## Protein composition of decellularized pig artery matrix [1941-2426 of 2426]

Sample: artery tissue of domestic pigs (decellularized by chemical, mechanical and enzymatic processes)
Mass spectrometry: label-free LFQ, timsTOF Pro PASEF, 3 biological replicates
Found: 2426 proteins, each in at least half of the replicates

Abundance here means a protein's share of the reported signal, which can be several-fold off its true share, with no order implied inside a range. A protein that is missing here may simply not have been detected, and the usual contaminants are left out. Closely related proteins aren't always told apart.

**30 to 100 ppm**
A0A286ZPX7, Mago-bind domain-containing protein
A0A286ZXT3, Phosphatidylinositol 4-kinase alpha
A0A287AK02, Gonadotropin-releasing hormone receptor
A0A287AVA5, Tether containing UBX domain for GLUT4 isoform 1
A0A287BBE4, Myb-binding protein 1A isoform 1
A0A480EWB1, Histone H1.1
A0A480I523, A-kinase anchor protein 12 isoform X2
A0A481BAI7, AFG3-like protein 2
A0A481CF67, PDZ domain-containing protein 2
A0A4X1SJ64, Arginyl-tRNA--protein transferase 1
A0A4X1T513, Disabled homolog 2 isoform 1
A0A4X1TEH6, Ig-like domain-containing protein
A0A4X1TMP1, Integrin beta
A0A4X1UCG8, Proliferating cell nuclear antigen
A0A4X1VAH2, Alpha/beta hydrolase domain-containing protein 16A
A0A4X1VED3, Host cell factor 1
A0A5G2RH38, ER membrane protein complex subunit 1
A0A5G2RID9, Rho guanine nucleotide exchange factor 11
ACCS, 1-aminocyclopropane-1-carboxylate synthase-like protein 1
ACSS1, Propionate--CoA ligase
ACSS3, Acyl-CoA synthetase short-chain family member 3, mitochondrial isoform 2
AGXT2, Uncharacterized protein
AIP, AH receptor-interacting protein
ALDH5A1, Uncharacterized protein
APP, Amyloid-beta A4 protein
ARFIP1, AH domain-containing protein
ARHGAP10, Uncharacterized protein
ARHGEF1, Uncharacterized protein
ARL2, Uncharacterized protein
ARMCX3, Arm_2 domain-containing protein
ATG7, Ubiquitin-like modifier-activating enzyme ATG7
C1RL, Uncharacterized protein
C2, C3/C5 convertase
CAAP1, Uncharacterized protein
CAMKK2, Calcium/calmodulin-dependent protein kinase kinase 2 isoform 4
CAPN7, Calpain-7
CD44, CD44 antigen
CDH5, Cadherin-5
CHD4, DNA helicase
CISD2, CDGSH iron-sulfur domain-containing protein 2
CNP, 2,3-cyclic-nucleotide 3-phosphodiesterase
COQ5, 2-methoxy-6-polyprenyl-1,4-benzoquinol methylase, mitochondrial
COX4I2, Uncharacterized protein
COX6B, Cytochrome c oxidase subunit
CPQ, Carboxypeptidase Q
CPSF6, Cleavage and polyadenylation specificity factor subunit 6
CSNK2A2, Protein kinase domain-containing protein
CTRC, Uncharacterized protein
CTSA, Carboxypeptidase
CUL4A, CULLIN_2 domain-containing protein
CUL5, CULLIN_2 domain-containing protein
DBN1, Drebrin isoform a
DCTN4, Dynactin subunit 4
DDT, Uncharacterized protein
DDX46, RNA helicase
DHRS7, Dehydrogenase/reductase SDR family member 7 isoform 1
DIAPH2, Uncharacterized protein
DIP2B, Uncharacterized protein
DIS3, Uncharacterized protein
DNAJA1, Uncharacterized protein
DPP8, Uncharacterized protein
DRG1, OBG-type G domain-containing protein
ECH1, Peroxisomal enoyl coenzyme A hydratase 1
EIF1AY, Eukaryotic translation initiation factor 4C
EIF3G, Eukaryotic translation initiation factor 3 subunit G
ELMO1, ELMO domain-containing protein
ENOPH1, Uncharacterized protein
ERC1, Uncharacterized protein
ERLIN1, PHB domain-containing protein
EXOC2, Exocyst complex component 2
EXOC3, Exocyst complex component 3
F12, Coagulation factor XII
F1RIR7, Protein-serine/threonine kinase
F1S3J7, Papilin, proteoglycan like sulfated glycoprotein
F1SC49, Sorbin and SH3 domain-containing protein 1 isoform X1
FAM151B, Protein FAM151B
FER, Tyrosine-protein kinase
FHL3, Four and a half LIM domains 3
FKBP2, Peptidylprolyl isomerase
FNTA, Farnesyltransferase, CAAX box, alpha
FTH1, Ferritin
FUBP1, Uncharacterized protein
GAMT, Guanidinoacetate N-methyltransferase
GBA1, Lysosomal acid glucosylceramidase
GEMIN5, WD_REPEATS_REGION domain-containing protein
GFM1, Elongation factor G, mitochondrial
GPD1, Glycerol-3-phosphate dehydrogenase
GPX8, Glutathione peroxidase
GSTA4, Glutathione transferase
GTPBP1, GTP-binding protein 1
GUK1, Guanylate kinase
HGS, Hepatocyte growth factor-regulated tyrosine kinase substrate
HNMT, Histamine N-methyltransferase
HNRNPLL, Uncharacterized protein
HSPE1, 10 kDa heat shock protein, mitochondrial
I3L731, Proprotein convertase subtilisin/kexin type 5 isoform PC6B preproprotein-like
IAH1, SGNH_hydro domain-containing protein
IL1RL1, Uncharacterized protein
ILKAP, PPM-type phosphatase domain-containing protein
ITCH, E3 ubiquitin-protein ligase
ITSN1, Uncharacterized protein
JPH2, Junctophilin
K9IVS2, Dedicator of cytokinesis protein 1 isoform 2
KCNAB1, K(+) channel subunit beta-1
KHDRBS1, Uncharacterized protein
KPNA4, Importin subunit alpha
KRT8, IF rod domain-containing protein
LCLAT1, PlsC domain-containing protein
LEMD2, LEM domain-containing protein 2 isoform 1
LOC100513346, Coronin
LOC100515166, IF rod domain-containing protein
LOC100520216, ATP-binding cassette sub-family A member 9 isoform X1
LOC100523123, IF rod domain-containing protein
LOC100523670, IF rod domain-containing protein
LRRC40, Uncharacterized protein
LYN, Tyrosine-protein kinase
M3VH93, Neurofibromin
MAGT1, Dolichyl-diphosphooligosaccharide--protein glycosyltransferase subunit MAGT1
MAN2A1, Alpha-mannosidase
MAN2C1, Alpha-mannosidase
MAP2K6, Protein kinase domain-containing protein
MOBKL3, Preimplantation protein 3
MSH2, DNA mismatch repair protein
MT-ATP8, ATP synthase F(0) complex subunit 8
MTUS2, Uncharacterized protein
MYEF2, Uncharacterized protein
NAGLU, N-acetyl-alpha-glucosaminidase
NDUFB8, NADH dehydrogenase [ubiquinone] 1 beta subcomplex subunit 8, mitochondrial
NEBL, SH3 domain-containing protein
NES, IF rod domain-containing protein
NOP56, Nop domain-containing protein
NPNT, Uncharacterized protein
NUP133, Nucleoporin_C domain-containing protein
NUP37, WD_REPEATS_REGION domain-containing protein
NUP54, Uncharacterized protein
OAS1, 2'-5'-oligoadenylate synthase 1
OGT, UDP-N-acetylglucosamine--peptide N-acetylglucosaminyltransferase 110 kDa subunit
PBDC1, Polysacc_synt_4 domain-containing protein
PCDH7, Uncharacterized protein
PCK2, Phosphoenolpyruvate carboxykinase (GTP)
PDE3A, Phosphodiesterase
PECI, ACB domain-containing protein
PGHS-1, Cyclooxygenase-1
PIGK, GPI-anchor transamidase
PKN1, Uncharacterized protein
PLIN1, Perilipin
PLOD3, Procollagen-lysine 5-dioxygenase
PLP2, MARVEL domain-containing protein
PLXNB2, Sema domain-containing protein
POFUT1, GDP-fucose protein O-fucosyltransferase 1
POGLUT1, CAP10 domain-containing protein
POLR2H, DNA-directed RNA polymerases I, II, and III subunit RPABC3
PPP1R14C, Protein phosphatase 1 regulatory subunit 14C
PRKACB, cAMP-dependent protein kinase catalytic subunit beta
PRPF6, PRP6 homolog
PSAT1, Phosphoserine aminotransferase
PUM1, PUM-HD domain-containing protein
RAB12, Uncharacterized protein
RAB2B, Ras-related protein Rab-2B isoform 1
RABGAP1, Rab GTPase-activating protein 1 isoform X1
RBBP7, WD_REPEATS_REGION domain-containing protein
RCC2, Uncharacterized protein
RCN2, Uncharacterized protein
RDH13, Uncharacterized protein
RHOB, RHOB
RRAGA, Ras-related GTP-binding protein
SCIN, Adseverin
SCLY, Aminotran_5 domain-containing protein
SCYL2, Protein kinase domain-containing protein
SEC11A, Signal peptidase complex catalytic subunit SEC11
SERPINB6, Serpin family B member 6
SH3GLB1, Endophilin-B1 isoform 1
SLA-DQA, MHC class II antigen
SLA-DRB1, MHC class II antigen
SLC16A1, Monocarboxylate transporter 1
SLIT3, Uncharacterized protein
SMARCC2, Uncharacterized protein
SMC1A, SMC hinge domain-containing protein
SMOC2, Uncharacterized protein
SMS, PABS domain-containing protein
SNRPD2, Small nuclear ribonucleoprotein Sm D2
SOS1, Uncharacterized protein
SPAG9, Uncharacterized protein
SPARCL1, Kazal-like domain-containing protein
SPATS2L, Uncharacterized protein
SRM, PABS domain-containing protein
SRP54, Signal recognition particle 54 kDa protein
SRPRA, SRP54 domain-containing protein
SRSF1, Serine/arginine-rich splicing factor 1
SRSF4, PKS_ER domain-containing protein
SSC5D, Uncharacterized protein
SSH3, Protein phosphatase Slingshot homolog 3
STK38, Uncharacterized protein
STRIP1, Striatin-interacting protein 1
STX12, t-SNARE coiled-coil homology domain-containing protein
SULT1A3, Sulfotransferase
T1RUT7, PDZ and LIM domain protein 4 isoform 1
TBC1D17, Rab-GAP TBC domain-containing protein
TBC1D8B, TBC1 domain family member 8B isoform a
THRAP3, Uncharacterized protein
TIMM44, Tim44 domain-containing protein
TIPRL, TIP41-like protein
TMED3, GOLD domain-containing protein
TMED4, GOLD domain-containing protein
TMEM231, Transmembrane protein 231
TOP1, DNA topoisomerase I
TRADD, Tumor necrosis factor receptor type 1-associated DEATH domain protein
TRIM56, Uncharacterized protein
TTC38, Tetratricopeptide repeat protein 38
U2AF1, Splicing factor U2AF 35 kDa subunit
UBE2H, UBC core domain-containing protein
UBE2L6, Ubiquitin-conjugating enzyme E2L 6
UBQLN2, Uncharacterized protein
UFSP2, Ufm1-specific protease 2
VCPIP1, Ubiquitinyl hydrolase 1
VPS35L, VPS35 endosomal protein sorting factor-like
WASHC5, WASH complex subunit 5
WDFY1, Uncharacterized protein
XRCC5, X-ray repair cross-complementing protein 5
ZBTB20, Uncharacterized protein
ZW10, Uncharacterized protein

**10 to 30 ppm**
A0A0B8RZ84, Receptor-type tyrosine-protein phosphatase C
A0A287AL38, Tripeptidyl-peptidase 2
A0A287BBV4, Phosphatidylinositol-3-phosphate phosphatase
A0A480WBD6, OCIA domain-containing protein 1 isoform 2
A0A481BAW9, Neuroblastoma-amplified sequence isoform X5
A0A4X1TKG3, Protein PML
A0A4X1TTF0, Dihydrolipoamide acetyltransferase component of pyruvate dehydrogenase complex
A0A4X1VHH1, SWI/SNF-related matrix-associated actin-dependent regulator of chromatin subfamily A member 5
A0A5G2QBQ0, Nuclear pore complex protein Nup85
A0A5G2QH63, Ubiquitin conjugation factor E4 A isoform 2
A0A5G2QNC8, UDENN domain-containing protein
A0A5G2R7Z7, Bifunctional polynucleotide phosphatase/kinase
A0A5G2RGJ0, Double-stranded RNA-specific adenosine deaminase
A0A5K1VAR5, Receptor protein-tyrosine kinase
ABHD11, AB hydrolase-1 domain-containing protein
ABLIM1, Uncharacterized protein
ACACA, Acetyl-CoA carboxylase 1
ACAD11, APH domain-containing protein
ACAP2, Uncharacterized protein
ADPGK, Uncharacterized protein
ADSL, Adenylosuccinate lyase
ADSS2, Adenylosuccinate synthetase isozyme 2
AFM, Afamin
AGFG1, Arf-GAP domain-containing protein
AHNAK2, Uncharacterized protein
AKT3, Uncharacterized protein
ANKMY2, Uncharacterized protein
ANKRD13A, Ankyrin repeat domain-containing protein 13A
ANKS1A, Uncharacterized protein
API5, Uncharacterized protein
APOA4, Apolipoprotein A-IV
ApoN, Ovarian and testicular apolipoprotein N
appl2, DCC-interacting protein 13-beta isoform 1
ARAP1, Uncharacterized protein
ARFGEF2, Brefeldin A-inhibited guanine nucleotide-exchange protein 1 isoform X1
ARHGEF7, Rho guanine nucleotide exchange factor 7 isoform e
ASS1, Argininosuccinate synthase
ATG5, Autophagy protein 5
ATP6V1E1, Uncharacterized protein
ATP6V1G1, V-type proton ATPase subunit G
ATXN2L, Ataxin-2-like protein isoform D
BIN1, Uncharacterized protein
C12H17orf58, NTR domain-containing protein
CA3, Carbonic anhydrase 3
CD2AP, Uncharacterized protein
CDH11, Uncharacterized protein
CHI3L1, Chitinase-3-like protein 1
CHORDC1, Cysteine and histidine-rich domain-containing protein 1
CKAP5, Uncharacterized protein
CLINT1, Clathrin interactor 1 isoform 1
COPS7A, PCI domain-containing protein
COQ3, Ubiquinone biosynthesis O-methyltransferase, mitochondrial
CPE, Uncharacterized protein
CPPED1, Uncharacterized protein
CPSF7, Uncharacterized protein
CPT1B, Carnitine O-palmitoyltransferase 1, muscle isoform
CSTF3, Suf domain-containing protein
CYP27A1, Cytochrome P450
DENND10, UDENN domain-containing protein
DIP2C, DMAP_binding domain-containing protein
DIPK2A, PIP49_C domain-containing protein
DKC1, H/ACA ribonucleoprotein complex subunit 4 isoform 2
DPY19L1, Uncharacterized protein
DRG2, Developmentally-regulated GTP-binding protein 2
DVL2, Uncharacterized protein
DYSF, Uncharacterized protein
ECHDC2, Uncharacterized protein
ECPAS, Uncharacterized protein
EFL1, Tr-type G domain-containing protein
EGLN1, Uncharacterized protein
EIF2B1, Translation initiation factor eIF-2B subunit alpha
EIF2B2, Uncharacterized protein
EIF2S2, Uncharacterized protein
EIF3J, Eukaryotic translation initiation factor 3 subunit J
EIF4E, Uncharacterized protein
EML4, Uncharacterized protein
ENPP1, Uncharacterized protein
EXOC7, Exocyst complex component 7
F1RR45, Carnitine O-acetyltransferase isoform 1
F1S0D4, Rab3 GTPase-activating protein catalytic subunit
F1S3E8, Protein VAC14 homolog
F1STX8, Lysine-specific histone demethylase 1A isoform X1
FBXO22, F-box only protein 22 isoform a
FERMT3, PH domain-containing protein
FNDC3B, Uncharacterized protein
FTL, Ferritin light chain
GALK2, Uncharacterized protein
GAS6, Uncharacterized protein
GLA, Alpha-galactosidase
GLYR1, Glyoxylate reductase 1 homolog
GOLIM4, Uncharacterized protein
GOPC, PDZ domain-containing protein
GPHN, Domain E
GRB2, Uncharacterized protein
GRSF1, Uncharacterized protein
GSDME, Uncharacterized protein
GSK3B, Glycogen synthase kinase-3 beta
H6PD, Uncharacterized protein
HAGH, Lactamase_B domain-containing protein
HDAC6, UBP-type domain-containing protein
HERC4, HECT domain-containing protein
HM13, Minor histocompatibility antigen H13 isoform 3
HMGCL, Hydroxymethylglutaryl-CoA lyase
HSD11B1, Corticosteroid 11-beta-dehydrogenase isozyme 1
HSPBP1, Fes1 domain-containing protein
HTATSF1, Uncharacterized protein
HTRA1, Uncharacterized protein
I3LJR4, DNA-directed RNA polymerase subunit
IGSF8, Uncharacterized protein
ILVBL, 2-hydroxyacyl-CoA lyase 2
IRAG1, Uncharacterized protein
ISLR, Ig-like domain-containing protein
ISOC2, Isochorismatase domain-containing protein
K7GT64, Transcription activator BRG1 isoform X3
KDELR3, ER lumen protein-retaining receptor
LAMTOR2, Ragulator complex protein LAMTOR2
LLGL1, Lethal(2) giant larvae protein homolog 1
LOC100523668, GB1/RHD3-type G domain-containing protein
LOC100737113, IF rod domain-containing protein
LOC110257935, Matrix-remodeling-associated protein 5
LRRC1, Uncharacterized protein
LRRFIP2, Uncharacterized protein
LTF, Lactotransferrin
MAP7D1, Uncharacterized protein
MAPRE3, Uncharacterized protein
MBOAT7, Uncharacterized protein
MCM3, DNA helicase
MCU, Calcium uniporter protein
MICAL1, F-actin monooxygenase
MMP14, Matrix metalloproteinase-14
MON2, Protein MON2 homolog
MYO9B, Uncharacterized protein
NAALADL2, Uncharacterized protein
NADK2, NAD kinase 2, mitochondrial
NDUFB4, Complex I-B15
NIPSNAP1, NIPSNAP domain-containing protein
NRBP1, Nuclear receptor-binding protein isoform 1
NRP1, Neuropilin
NSDHL, Sterol-4-alpha-carboxylate 3-dehydrogenase, decarboxylating isoform X1
NT5C2, Uncharacterized protein
NUDC, Nuclear distribution protein C homolog
NUDCD2, CS domain-containing protein
NUP153, Uncharacterized protein
OGFR, Opioid growth factor receptor
PABPC4, Polyadenylate-binding protein
PACSIN1, Protein kinase C and casein kinase substrate in neurons protein 1
PALMD, Palmdelphin
PCBD2, 4a-hydroxytetrahydrobiopterin dehydratase
PCYT1A, CTP_transf_like domain-containing protein
PDS5B, Uncharacterized protein
PDXDC1, Uncharacterized protein
PEAK1, Uncharacterized protein
PECAM1, Platelet endothelial cell adhesion molecule isoform X3
PECR, Peroxisomal trans-2-enoyl-CoA reductase
PIP4K2A, Phosphatidylinositol 5-phosphate 4-kinase type-2 alpha
PITRM1, Pitrilysin metalloproteinase 1
PMPCB, Uncharacterized protein
PNN, Pinin_SDK_memA domain-containing protein
POGLUT2, CAP10 domain-containing protein
PON1, Serum paraoxonase/arylesterase 1
PPP1R12B, PRKG1_interact domain-containing protein
PPP2R5E, Serine/threonine-protein phosphatase 2A 56 kDa regulatory subunit
PREPL, Uncharacterized protein
PRKAG2, 5-AMP-activated protein kinase subunit gamma-2 isoform d
PROC, Vitamin K-dependent protein C
PRPF31, Pre-mRNA-processing factor 31
PRXL2B, Prostamide/prostaglandin F synthase
PSMD4, 26S proteasome non-ATPase regulatory subunit 4
PTER, Parathion hydrolase-related protein
PTGES2, Microsomal prostaglandin E synthase 2
PTMA, Prothymosin alpha
PTPN6, Protein-tyrosine-phosphatase
PTPRA, Receptor-type tyrosine-protein phosphatase
RABGGTA, Geranylgeranyl transferase type-2 subunit alpha
RAD21, Uncharacterized protein
RASA1, Uncharacterized protein
RFTN2, Uncharacterized protein
RING1, E3 ubiquitin-protein ligase RING1
RIPK1, Uncharacterized protein
RNMT, mRNA cap guanine-N7 methyltransferase
RPTOR, WD_REPEATS_REGION domain-containing protein
S100A11, Protein S100-A11
S100A12, Protein S100-A12
SCRN2, Secernin-2
SEC24B, Uncharacterized protein
SEL1L, Fibronectin type-II domain-containing protein
SERPINA5, SERPIN domain-containing protein
SESTD1, SEC14 domain and spectrin repeat-containing protein 1 isoform X1
SETD7, Histone-lysine N-methyltransferase SETD7
SF3A3, Matrin-type domain-containing protein
SF3B6, RRM domain-containing protein
SLC12A4, Uncharacterized protein
SLC25A22, Mitochondrial glutamate carrier 1 isoform X1
SLC25A42, Uncharacterized protein
SLC44A1, Uncharacterized protein
SLK, Non-specific serine/threonine protein kinase
SLMAP, FHA domain-containing protein
SNRNP70, U1 small nuclear ribonucleoprotein 70 kDa
SNRPB, Small nuclear ribonucleoprotein-associated protein
SNRPD1, Small nuclear ribonucleoprotein Sm D1
SNX7, PX domain-containing protein
SPART, MIT domain-containing protein
SPTB, Spectrin beta chain
SRP9, Signal recognition particle 9 kDa protein
SRRT, Arsenite-resistance protein 2
STAT6, Signal transducer and activator of transcription
STIM1, SAM domain-containing protein
SUGT1, Uncharacterized protein
SUPT5H, Transcription elongation factor SPT5
SYNJ2BP, Synaptojanin-2-binding protein
TBC1D15, Rab-GAP TBC domain-containing protein
TBL1X, F-box-like/WD repeat-containing protein TBL1X isoform a
THOC3, THO complex subunit 3
THSD4, PLAC domain-containing protein
TMTC3, Dolichyl-phosphate-mannose--protein mannosyltransferase
TNPO3, Xpo1 domain-containing protein
TOM1L2, Uncharacterized protein
TPD52L2, Uncharacterized protein
TRAP1, HATPase_c domain-containing protein
TRAPPC4, Trafficking protein particle complex subunit
TRIM16, B30.2/SPRY domain-containing protein
TUBA4A, Tubulin alpha chain
UAP1L1, Uncharacterized protein
UBA7, UBA_e1_C domain-containing protein
UBE2Z, Ubiquitin-conjugating enzyme E2 Z
UQCC1, Uncharacterized protein
USP39, Uncharacterized protein
UTRN, Utrophin isoform X6
VAPB, Vesicle-associated membrane protein-associated protein B
VASN, Vasorin
VBP1, Uncharacterized protein
VPS16, Vacuolar protein sorting-associated protein 16 homolog
VPS36, ESCRT-II complex subunit VPS36
VPS39, CNH domain-containing protein
VPS41, Vacuolar protein sorting-associated protein 41 homolog
WDR18, WD repeat-containing protein 18
WDR5, WD repeat-containing protein 5 isoform X1
XRCC6, ATP-dependent DNA helicase 2 subunit 1
YKT6, Uncharacterized protein
ZFPL1, Zinc finger protein-like 1

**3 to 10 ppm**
A0A287B6H6, D-2-hydroxyglutarate dehydrogenase, mitochondrial isoform 1
A0A4X1VVC1, TBC1 domain family member 9B isoform b
A0A5G2R4R1, Component of oligomeric Golgi complex 4
CASK, Uncharacterized protein
CASP7, Caspase-7 isoform X3
CSNK1A1, Casein kinase I isoform alpha
F1S3Z9, WD repeat-containing protein 11
GOLGB1, Uncharacterized protein
HMOX2, Heme oxygenase
KLHL42, Kelch-like protein 42
L3HYPDH, Trans-3-hydroxy-L-proline dehydratase
LBP, Lipopolysaccharide-binding protein
MTOR, Serine/threonine-protein kinase mTOR
MTX2, Metaxin-2
NOTCH3, Uncharacterized protein
NXF1, Nuclear RNA export factor 1 isoform 1
PPP1R21, Uncharacterized protein
PPP2R5A, Serine/threonine-protein phosphatase 2A 56 kDa regulatory subunit
RABGAP1L, Uncharacterized protein
RRAS2, Uncharacterized protein
SUGP2, SURP motif domain-containing protein
SYNE2, Uncharacterized protein
UBE2L3, Ubiquitin-conjugating enzyme E2L 3
VWF, von Willebrand factor
WDR77, WD_REPEATS_REGION domain-containing protein